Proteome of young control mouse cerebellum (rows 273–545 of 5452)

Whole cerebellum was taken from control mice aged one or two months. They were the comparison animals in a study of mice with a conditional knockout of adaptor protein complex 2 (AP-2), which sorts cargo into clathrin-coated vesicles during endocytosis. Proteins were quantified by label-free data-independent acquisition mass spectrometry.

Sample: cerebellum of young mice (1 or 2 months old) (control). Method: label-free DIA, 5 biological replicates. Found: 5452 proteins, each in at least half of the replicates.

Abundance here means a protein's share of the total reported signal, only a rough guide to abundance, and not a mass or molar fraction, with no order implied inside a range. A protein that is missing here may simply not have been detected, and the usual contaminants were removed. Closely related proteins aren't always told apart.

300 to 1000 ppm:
• Acat1
• Acly
• Acot2
• Acsbg1
• Acsl6
• Adam22
• Adam23
• Add3
• Agpat3
• Ahcyl2
• Ak4
• Akr1a1
• Aldh1a1
• Aldh2
• Amph
• Ank2
• Anxa5
• Anxa6
• Ap1b1
• Ap2a2
• Arhgdia
• Arhgef33
• Arpc5
• Arpc5l
• Asrgl1
• Atox1
• Atp5pf
• Atp6v1e1
• Atp6v1g2
• Bcan
• Bsg
• Bsn
• Ca2
• Ca4
• Cacna2d2
• Cadm3
• Cadm4
• Cadps
• Calm1/Calm2/Calm3
• Camk2b
• Camk4
• Cand1
• Capzb
• Cbr1
• Cct2
• Cct3
• Cct4
• Cct5
• Cct8
• Cdc42
• Cdipt
• Cdk16
• Cend1
• Cfl2
• Chchd3
• Chd4
• Cmpk1
• Cntn1
• Coro1c
• Cplx1
• Csnk2b
• Ctbp1
• Cttn
• Cyrib
• Dars1
• Ddah1
• Ddah2
• Ddt
• Ddx39b
• Dlat
• Dlst
• Dpysl5
• Dync1i1
• Dynll2
• Echs1
• Eef1a1
• Eef2
• Ehd1
• Eif4b
• Eif5a
• Etfb
• Fabp3
• Fabp5
• Fasn
• Fau
• Fkbp2
• Gabra6
• Gatd3
• Gnai1
• Gng12
• Grid2
• Grm1
• Gsk3b
• Gsr
• Gsta4
• H2bc26/H2bu2
• Hadh
• Hadha
• Hepacam
• Hint2
• Hnrnpa3
• Hnrnpd
• Hnrnpl
• Hnrnpm
• Hnrnpul2
• Hprt1
• Hspa4
• Hspa4l
• Hspa9
• Idh3g
• Igsf8
• Immt
• Impa1
• Kcnc3
• Khsrp
• Kpnb1
• Lasp1
• Lemd2
• Lin7c
• Lmna
• Lsm3
• Lxn
• Map1b
• Map2
• Map2k1
• Map4
• Mapk1
• Mapre2
• Mapre3
• Mapt
• Matr3
• Mpp2
• Msn
• Myef2
• Myh10
• Myl12b
• Myo5a
• Napb
• Napg
• Ncl
• Ndrg2
• Ndrg3
• Ndufa5
• Ndufa6
• Ndufb11
• Ndufb4
• Ndufs8
• Nfasc
• Nipsnap1
• Nme1
• Nono
• Nras
• Ntm
• Ogdh
• Otub1
• Oxr1
• P4hb
• Pabpc1
• Pafah1b2
• Pals2
• Pcbp1
• Pcbp2
• Pcmt1
• Pcp2
• Pcsk1n
• Pfdn2
• Pgk2
• Pgls
• Pgm1
• Pitpnm1
• Ppa1
• Ppp1r7
• Prdx6
• Prkar1a
• Psma6
• Psmb6
• Ptprz1
• Puf60
• Purb
• Pvalb
• Pygb
• Rab7a
• Rala
• Rangap1
• Rapgef4
• Rbbp4
• Rnps1
• Rpl15
• Rpl18
• Rpl21
• Rpl31
• Rpl35a
• Rpl5
• Rpl7a
• Rps12
• Rps15a
• Rps16
• Rps18
• Rps2
• Rps20
• Rps3a
• Rps4x
• Sccpdh
• Scrn1
• Sdha
• Septin4
• Septin5
• Septin7
• Set
• Sh3bgrl3
• Sirpa
• Sirt2
• Skp1
• Slc1a3
• Slc25a12
• Slc25a22
• Slc4a4
• Snca
• Snrpd3
• Sod1
• Sod2
• Srsf2
• Stip1
• Suclg1
• Sv2a
• Syncrip
• Synj1
• Syt1
• Tcp1
• Timm9
• Tmpo
• Tnr
• Tomm70
• Tpm3
• Trim28
• Tst
• Tubb2a
• Txn
• Txnl1
• Ube2n
• Uqcrfs1
• Vcp
• Vps35
• Vsnl1
• Wars1
• Yes1

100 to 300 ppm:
• Actr1b
• Aldh6a1
• Apoo
• Btf3l4
• Bub3
• Cisd1
• Cse1l
• Dnaja2
• Eif2s1
• Fscn1
• Gabra1
• Inpp1
• Pa2g4
• Pdxp
• Phb1
• Phb2
• Prpf19
• Rhot1
• Rpl24
• Rpl27
• Rpl30
• Rpl4
• Rtcb
• Serpina1d
• Sh3glb2
• Slc12a2
• Tbca